## Clostridioides difficile ATP synthase subunit b (atpF) [Q180X1]

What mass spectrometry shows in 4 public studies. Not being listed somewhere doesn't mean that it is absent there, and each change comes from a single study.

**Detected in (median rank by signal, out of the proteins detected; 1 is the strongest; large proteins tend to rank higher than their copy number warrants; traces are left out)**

  cultured cells (Clostridioides difficile with Agathobacter rectalis)	no. 260 of 1700 (1 study)
  cultured cells	no. 290 of 1700 (2 studies, 270 to 310)

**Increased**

  co-culture with Bifidobacterium longum (separated by transwell membrane, 10 h) vs monoculture, in Clostridioides difficile ATCC 9689 cells grown in RCM medium in a transwell bottom chamber: 2× (n=4)

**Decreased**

  spores vs vegetative cells, in spores of Clostridioides difficile 630 vs vegetative cells of Clostridioides difficile 630 grown in culture: 1.8× (n=3)